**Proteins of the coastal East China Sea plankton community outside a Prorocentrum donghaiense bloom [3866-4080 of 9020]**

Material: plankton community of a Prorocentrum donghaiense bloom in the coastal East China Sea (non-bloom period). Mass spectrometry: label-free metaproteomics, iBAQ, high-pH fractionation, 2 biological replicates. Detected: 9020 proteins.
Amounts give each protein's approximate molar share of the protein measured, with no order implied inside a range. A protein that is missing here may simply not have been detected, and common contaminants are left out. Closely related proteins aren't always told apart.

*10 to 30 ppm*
- CL10554.Contig2_All – 1-242 176 901 hypothetical protein THAOC_18975, partial from Thalassiosira oceanica
- CL10585.Contig1_All – 1-139 133 549 FKBP-type peptidyl-prolyl cis-trans isomerase from Emiliania huxleyi
- CL10697.Contig5_All – 1-248 66 809 predicted protein from Hordeum vulgare
- CL10764.Contig5_All – 1-328 131 1114 hypothetical protein F442_18032 from Phytophthora parasitica
- CL11674.Contig1_All – 1-336 181 1188 aspartyl protease from Ectocarpus siliculosus
- CL12462.Contig2_All – 1-485 130 1584 NPL4-like protein, forms a complex with UFD1 and CDC48 from Guillardia theta
- CL12857.Contig2_All – 1-136 3 410 putative plastid light harvesting protein isoform 42 from Aureococcus anophagefferens
- CL1347.Contig4_All – 1-269 317 1123 unnamed protein product from Chondrus crispus
- CL13499.Contig3_All – 1-280 258 1097 hypothetical protein EMIHUDRAFT_457739 from Emiliania huxleyi
- CL13909.Contig3_All – 1-206 121 738 hypothetical protein EMIHUDRAFT_111521 from Emiliania huxleyi
- CL14057.Contig7_All – 1-569 126 1832 asparagine synthase from Saprolegnia parasitica
- CL14539.Contig8_All – 1-297 27 917 putative mitochondrial ADP/ATP translocase 2 from Prymnesium parvum
- CL15844.Contig2_All – 1-330 192 1181 hypothetical protein EMIHUDRAFT_436388 from Emiliania huxleyi
- CL16357.Contig3_All – 1-335 93 1097 cysteine protease 1 from Noctiluca scintillans
- CL16730.Contig1_All – 1-498 1183 2676 hypothetical protein GUITHDRAFT_101526 from Guillardia theta
- CL170.Contig1_All – 1-481 71 1513 predicted protein from Micromonas sp. RCC299
- CL18039.Contig4_All – 1-329 197 1183 predicted protein from Phaeodactylum tricornutum
- CL19517.Contig3_All – 1-465 119 1513 glyceraldehyde-3-phosphate dehydrogenase from Euglena gracilis
- CL19928.Contig3_All – 1-249 21 767 hypothetical protein THAOC_04469 from Thalassiosira oceanica
- CL20033.Contig3_All – 1-243 90 818 proteasome subunit alpha from Phaeodactylum tricornutum
- CL20372.Contig1_All – 1-191 125 697 hypothetical protein EMIHUDRAFT_211140 from Emiliania huxleyi
- CL2048.Contig3_All
- CL209.Contig48_All – 1-417 3 1253 alpha tubulin from Micromonas pusilla
- CL21009.Contig10_All – 1-560 98 1777 hypothetical protein VOLCADRAFT_108795 from Volvox carteri
- CL21009.Contig3_All – 1-657 172 2142 hypothetical protein CHLNCDRAFT_56456 from Chlorella variabilis
- CL212.Contig2_All – 1-387 60 1220 hypothetical protein MIMGU_mgv1a000292mg from Erythranthe guttata
- CL22341.Contig2_All
- CL22681.Contig7_All – 1-603 35 1843 PREDICTED: putative leucine-rich repeat-containing protein DDB_G0290503 from Prunus mume
- CL2274.Contig3_All – tRNA-splicing ligase RtcB homolog from Micromonas pusilla
- CL24816.Contig1_All – 1-545 104 1738 Chaperonin Cpn60/TCP-1 from Nannochloropsis gaditana
- CL2658.Contig2_All – 1-122 67 432 chloroplast acyl carrier protein from Heterocapsa triquetra
- CL28007.Contig2_All – 1-599 308 2104 unnamed protein product from Blastocystis hominis
- CL31231.Contig4_All
- CL31278.Contig2_All – 1-311 144 1076 hypothetical protein AURANDRAFT_53743 from Aureococcus anophagefferens
- CL321.Contig2_All – 1-215 47 691 hypothetical protein H257_15352 from Aphanomyces astaci
- CL32652.Contig1_All
- CL33114.Contig2_All – 1-184 79 630 hypothetical protein GUITHDRAFT_87487 from Guillardia theta
- CL35753.Contig3_All – 1-94 50 331 predicted protein from Thalassiosira pseudonana
- CL3970.Contig3_All – 1-518 385 1938 cytochrome P450 from Emiliania huxleyi
- CL39789.Contig1_All – 1-272 8 823 hypothetical protein EMIHUDRAFT_445572 from Emiliania huxleyi
- CL39887.Contig2_All – 1-482 13 1458 hypothetical protein THAOC_20588 from Thalassiosira oceanica
- CL40043.Contig1_All – 1-622 146 2011 predicted protein from Micromonas sp. RCC299
- CL4133.Contig6_All – 1-402 72 1277 chloroplast ferredoxin-NADP{+) reductase from Heterocapsa triquetra
- CL41704.Contig2_All – 1-351 16 1068 chloroplast O-acetyl-serine lyase from Karlodinium veneficum
- CL42731.Contig3_All – 1-774 11 2332 predicted protein from Thalassiosira pseudonana
- CL4535.Contig6_All – 1-200 56 655 cyclophilin-like protein from Pfiesteria piscicida
- CL4663.Contig2_All – 1-663 169 2157 transketolase from Thalassiosira pseudonana
- CL47914.Contig2_All – 1-242 85 810 hypothetical protein GUITHDRAFT_161092 from Guillardia theta
- CL48734.Contig1_All – 1-239 54 770 predicted protein from Thalassiosira pseudonana
- CL49325.Contig2_All – 1-180 57 596 RL6, ribosomal protein 6 from Thalassiosira pseudonana
- CL5078.Contig10_All – 1-279 168 1004 Hypersensitive-induced response protein from Cucumis sativus
- CL52523.Contig2_All
- CL54479.Contig1_All – 1-398 22 1215 hypothetical protein F442_17746, partial from Phytophthora parasitica
- CL55431.Contig2_All from Chroomonas mesostigmatica
- CL5852.Contig3_All – 1-362 82 1167 hypothetical protein THAOC_36301 from Thalassiosira oceanica
- CL59691.Contig2_All – 1-184 100 651 glutathione S-transferase 3 from Laminaria digitata
- CL59883.Contig2_All – 1-305 53 967 hypothetical protein THAOC_18896 from Thalassiosira oceanica
- CL60217.Contig3_All – 1-330 114 1103 predicted protein from Phaeodactylum tricornutum
- CL60655.Contig1_All – 1-252 350 1105 conserved unknown protein from Ectocarpus siliculosus
- CL62040.Contig1_All – 1-163 185 673 predicted protein from Physcomitrella patens
- CL63346.Contig2_All – 1-282 115 960 hypothetical protein L914_13280 from Phytophthora parasitica
- CL66095.Contig3_All – 1-905 7 2721 luciferase from Noctiluca scintillans
- CL66711.Contig1_All – 1-216 2 649 predicted protein from Physcomitrella patens
- CL67188.Contig1_All_1
- CL67591.Contig3_All – 1-443 55 1383 predicted protein from Phaeodactylum tricornutum
- CL68681.Contig2_All – 1-272 31 846 predicted protein from Hordeum vulgare
- CL68786.Contig5_All – 1-346 33 1070 unnamed protein product from Blastocystis hominis
- CL68899.Contig1_All – 1-190 52 621 40S ribosomal protein S8 from Alexandrium fundyense
- CL710.Contig1_All – 1-256 67 834 rhodopsin from Pyrocystis lunula
- CL798.Contig7_All – 1-659 100 2076 predicted protein from Micromonas sp. RCC299
- CL8729.Contig3_All – 1-321 171 1133 unnamed protein product from Blastocystis hominis
- CL8754.Contig1_All – 1-392 4 1179 predicted protein from Thalassiosira pseudonana
- CL8905.Contig3_All – 1-617 122 1972 hypothetical protein F443_14268 from Phytophthora parasitica
- CL960.Contig9_All – 1-422 129 1394 hypothetical protein F442_18032 from Phytophthora parasitica
- CL9942.Contig2_All – 1-387 141 1301 hypothetical protein AMTR_s00016p00139220 from Amborella trichopoda
- Unigene100552_All – 1-536 86 1693 hypothetical protein CHLNCDRAFT_32463 from Chlorella variabilis
- Unigene101229_All – 1-168 69 572 hypothetical protein AALP_AA1G187500 from Arabis alpina
- Unigene101544_All – 1-171 182 694 hypothetical protein THAOC_29029 from Thalassiosira oceanica
- Unigene102627_All – 1-167 1 501 fucoxanthin chlorophyll a /c binding protein from Heterosigma akashiwo
- Unigene103882_All – 1-248 455 1198 hypothetical protein THAOC_16330 from Thalassiosira oceanica
- Unigene104348_All – 1-242 2 727 hypothetical protein AURANDRAFT_13263, partial from Aureococcus anophagefferens
- Unigene104719_All – 1-182 67 612 hypothetical protein PHYSODRAFT_287073 from Phytophthora sojae
- Unigene111697_All – 1-657 182 2152 predicted protein from Micromonas sp. RCC299
- Unigene111768_All – 1-337 42 1052 hypothetical protein EMIHUDRAFT_461019 from Emiliania huxleyi
- Unigene117067_All – 1-90 1 270 probable fumerate reductase from Heterocapsa triquetra
- Unigene117109_All – 1-195 1 585 heat shock 70 kDa protein from Micromonas sp. RCC299
- Unigene11771_All – 1-269 21 827 hypothetical protein GUITHDRAFT_149993 from Guillardia theta
- Unigene118797_All – 1-356 104 1171 hypothetical protein THAOC_27524 from Thalassiosira oceanica
- Unigene119632_All_1
- Unigene119753_All – 1-371 137 1249 hypothetical protein EMIHUDRAFT_199455 from Emiliania huxleyi
- Unigene122667_All – 1-314 2 943 hypothetical protein SDRG_04113 from Saprolegnia diclina
- Unigene12326_All
- Unigene123672_All
- Unigene124296_All – 1-260 75 854 phosphoglycerate mutase 1 from Pfiesteria piscicida
- Unigene124622_All – 1-911 113 2845 hypothetical protein L914_20612 from Phytophthora parasitica
- Unigene130289_All – 1-188 16 579 PREDICTED: 60S ribosomal protein L9-1-like from Nicotiana tomentosiformis
- Unigene130805_All – 1-429 20 1306 conserved hypothetical protein from Phytophthora infestans
- Unigene138991_All – 1-252 2 757 hypothetical protein GUITHDRAFT_64866 from Guillardia theta
- Unigene143286_All – 1-239 148 864 hypothetical protein EMIHUDRAFT_241129, partial from Emiliania huxleyi
- Unigene143323_All – 1-192 230 805 arginine/serine-rich splicing factor4-like from Pfiesteria piscicida
- Unigene143865_All – 1-155 102 566 RL6, ribosomal protein 6 from Thalassiosira pseudonana
- Unigene145127_All – 1-123 22 390 60S ribosomal protein L35 from Galdieria sulphuraria
- Unigene145811_All – 1-170 118 627 putative FKBP-type peptidyl-prolyl cis-trans isomerase 2 from Ectocarpus siliculosus
- Unigene147563_All – 1-254 4 765 light-harvesting Chl a protein 6 from Guillardia theta
- Unigene151008_All – 1-81 2 244 40S ribosomal protein S25 from Pfiesteria piscicida
- Unigene155509_All – 1-406 104 1321 hypothetical protein F444_13908 from Phytophthora parasitica
- Unigene157558_All – 1-670 37 2046 predicted protein from Micromonas sp. RCC299
- Unigene159647_All – 1-185 54 608 ribosomal protein L18 from Karlodinium veneficum
- Unigene160725_All – 1-169 2 508 hypothetical protein AURANDRAFT_65442 from Aureococcus anophagefferens
- Unigene162037_All – 1-206 88 705 chloroplast light harvesting protein isoform 4 from Nannochloropsis gaditana
- Unigene162143_All – 1-262 526 1311 predicted protein from Thalassiosira pseudonana
- Unigene169781_All – 1-148 159 602 predicted protein from Phaeodactylum tricornutum
- Unigene171886_All – 1-548 23 1666 ATP synthase F1 subunit alpha from Emiliania huxleyi
- Unigene173296_All – 1-527 4 1584 hypothetical protein CHLNCDRAFT_137866 from Chlorella variabilis
- Unigene173552_All – 1-199 18 614 protein fucoxanthin chlorophyll a/c protein from Phaeodactylum tricornutum
- Unigene179142_All – Peridinin-chlorophyll a-binding protein 3 from Amphidinium carterae
- Unigene181979_All
- Unigene182496_All – 1-251 53 805 glutathione s-transferase from Nannochloropsis gaditana
- Unigene19931_All – 1-125 9 383 hypothetical protein Esi_0138_0007 from Ectocarpus siliculosus
- Unigene20111_All – 1-206 184 801 hypothetical protein EMIHUDRAFT_215150 from Emiliania huxleyi
- Unigene20807_All – 1-204 87 698 plastid photosystem II subunit U from Dinophysis acuminata
- Unigene21220_All from Brassica napus
- Unigene21375_All – 1-221 43 705 cell surface protein p43 from Lingulodinium polyedrum
- Unigene21403_All – 1-504 283 1794 hypothetical protein AURANDRAFT_64125 from Aureococcus anophagefferens
- Unigene21470_All – 1-480 56 1495 hypothetical protein SPRG_15352 from Saprolegnia parasitica
- Unigene23241_All
- Unigene23674_All – 1-407 126 1346 unknown from Heterocapsa triquetra
- Unigene237631_All – 1-91 3 275 6-phosphogluconate dehydrogenase from Galdieria sulphuraria
- Unigene238399_All
- Unigene24114_All – 1-260 226 1005 hypothetical protein AURANDRAFT_23783, partial from Aureococcus anophagefferens
- Unigene241164_All – 1-338 78 1091 isocitrate dehydrogenase, NAD-dependent from Coccomyxa subellipsoidea
- Unigene243532_All – 1-183 8 556 light harvesting protein from Emiliania huxleyi
- Unigene24854_All
- Unigene254953_All
- Unigene25773_All – 1-199 202 798 hypothetical protein PHYSODRAFT_519741 from Phytophthora sojae
- Unigene26691_All – 1-287 25 885 hypothetical protein THAOC_35507 from Thalassiosira oceanica
- Unigene2680_All – 1-247 3 743 atp-citrate synthase from Nannochloropsis gaditana
- Unigene281167_All – 1-369 107 1213 hypothetical protein EMIHUDRAFT_443720 from Emiliania huxleyi
- Unigene291449_All
- Unigene293982_All – 1-129 7 393 succinyl-CoA ligase subunit alpha, mitochondrial precursor from Phytophthora infestans
- Unigene296921_All – 1-96 76 363 hypothetical protein THAOC_09282, partial from Thalassiosira oceanica
- Unigene3171_All
- Unigene32818_All – 1-185 42 596 conserved unknown protein from Ectocarpus siliculosus
- Unigene339614_All
- Unigene350625_All
- Unigene3550_All – 1-160 125 604 unknown from Alexandrium fundyense
- Unigene35757_All – 1-492 4 1479 luminal binding protein from Nannochloropsis gaditana
- Unigene359974_All – 1-330 78 1067 malate dehydrogenase from Symphyocladia latiuscula
- Unigene362553_All – 1-413 42 1280 predicted protein from Physcomitrella patens
- Unigene36440_All
- Unigene366255_All – 1-172 46 561 heat shock protein 70 from Nannochloropsis gaditana
- Unigene368320_All – 1-236 32 739 60S ribosomal protein L7 from Coccomyxa subellipsoidea
- Unigene38069_All – 1-426 23 1300 hypothetical protein THAOC_05022 from Thalassiosira oceanica
- Unigene394088_All
- Unigene40263_All – 1-420 310 1569 hypothetical protein AURANDRAFT_59565 from Aureococcus anophagefferens
- Unigene403721_All – 1-173 2 520 photosystem II CP43 chlorophyll apoprotein from Lingulodinium polyedrum
- Unigene40556_All
- Unigene40569_All
- Unigene41321_All – 1-408 71 1294 hypothetical protein AURANDRAFT_28673 from Aureococcus anophagefferens
- Unigene41360_All – Lon protease homolog, mitochondrial from Ostreococcus lucimarinus
- Unigene41712_All – 1-465 107 1501 dihydropteroate synthase from Phytophthora parasitica
- Unigene422160_All – 1-133 39 437 hypothetical protein EMIHUDRAFT_438269 from Emiliania huxleyi
- Unigene42251_All – 1-566 22 1719 conserved unknown protein from Ectocarpus siliculosus
- Unigene424182_All – 1-195 45 629 hypothetical protein THAOC_06305 from Thalassiosira oceanica
- Unigene4355_All_1
- Unigene443310_All – 1-303 104 1012 hypothetical protein THAOC_29696, partial from Thalassiosira oceanica
- Unigene446593_All
- Unigene4485_All – 1-227 22 702 PREDICTED: RNA-binding protein Nova-2-like isoform X3 from Malus domestica
- Unigene450592_All
- Unigene452728_All
- Unigene45644_All – 1-312 245 1180 ribosome biogenesis regulatory protein putative from Albugo laibachii
- Unigene4664_All
- Unigene46887_All
- Unigene47014_All – 1-107 56 376 predicted protein from Ostreococcus lucimarinus
- Unigene470489_All – 1-211 15 647 hypothetical protein SPRG_05925 from Saprolegnia parasitica
- Unigene473888_All
- Unigene475261_All – 1-177 2 532 hypothetical protein POPTR_0016s00400g from Populus trichocarpa
- Unigene48609_All
- Unigene48623_All – 1-233 20 718 hypothetical protein VOLCADRAFT_106506 from Volvox carteri
- Unigene486695_All_1
- Unigene488567_All – 1-117 2 352 chlorophyll a/c-binding protein precursor - Giraudyopsis stellifer
- Unigene499823_All
- Unigene500597_All – 1-197 146 736 rab-like rab-type small G protein from Thalassiosira pseudonana
- Unigene503884_All – 1-140 18 437 hypothetical protein THAOC_30875 from Thalassiosira oceanica
- Unigene5095_All – 1-141 32 454 Programmed cell death protein 5 from Morus notabilis
- Unigene51370_All – 1-133 83 481 hypothetical protein PPTG_15525 from Phytophthora parasitica
- Unigene513788_All – 1-199 2 598 calrectulin from Heterocapsa triquetra
- Unigene526758_All – 1-80 51 290 40S ribosomal protein S6 from Karlodinium veneficum
- Unigene55040_All – 1-188 2 565 predicted protein from Phaeodactylum tricornutum
- Unigene55791_All
- Unigene581935_All – 1-127 13 393 predicted protein from Phaeodactylum tricornutum
- Unigene59681_All – 1-271 285 1097 udp-n-acetylglucosamine transporter from Nannochloropsis gaditana
- Unigene59962_All – 1-549 255 1901 sulfite reductase (NADPH) hemoprotein, beta-component from Phytophthora parasitica
- Unigene6013_All – 1-213 138 776 Adenylyl-sulfate kinase, APSK from Chondrus crispus
- Unigene61715_All – 1-479 1 1437 PREDICTED: DEAD-box ATP-dependent RNA helicase 14-like isoform X5 from Setaria italica
- Unigene62483_All – 1-276 541 1368 hypothetical protein GUITHDRAFT_57223, partial from Guillardia theta
- Unigene62949_All – 1-354 73 1134 hypothetical protein SDRG_08916 from Saprolegnia diclina
- Unigene63275_All – 1-184 73 624 single domain cyclophilin-type peptidyl-prolyl cis-trans protein from Prorocentrum minimum
- Unigene6356_All – 1-320 76 1035 PREDICTED: 60S acidic ribosomal protein P0 from Brachypodium distachyon
- Unigene63756_All – 1-192 27 602 PREDICTED: leucine-rich repeat extensin-like protein 1 from Brachypodium distachyon
- Unigene64701_All – 1-179 57 593 hypothetical protein GUITHDRAFT_151698 from Guillardia theta
- Unigene64883_All – 1-222 404 1069 hypothetical protein THAOC_08760 from Thalassiosira oceanica
- Unigene79129_All – 1-2049 164 6310 hypothetical protein GUITHDRAFT_68771 from Guillardia theta
- Unigene81234_All – 1-313 167 1105 hypothetical protein GUITHDRAFT_110236 from Guillardia theta
- Unigene84207_All – 1-400 123 1322 hypothetical protein AURANDRAFT_23137 from Aureococcus anophagefferens
- Unigene85696_All – 1-228 151 834 hypothetical protein EMIHUDRAFT_444559 from Emiliania huxleyi
- Unigene86896_All – 1-213 46 684 hypothetical protein EMIHUDRAFT_455397 from Emiliania huxleyi
- Unigene89585_All
- Unigene90790_All – 60S ribosomal protein L31 from Cyanophora paradoxa
- Unigene91379_All
- Unigene95915_All – 1-122 65 430 YCII-related from Ectocarpus siliculosus
- Unigene9765_All – 1-265 45 839 predicted protein from Thalassiosira pseudonana
- Unigene977_All – 1-519 167 1723 F-type H+-transporting ATPase subunit alpha from Galdieria sulphuraria
- Unigene97994_All – 1-372 162 1277 eukaryotic translation initiation factor 4A from Thalassiosira pseudonana
- Unigene99920_All – 1-314 1 942 predicted protein from Physcomitrella patens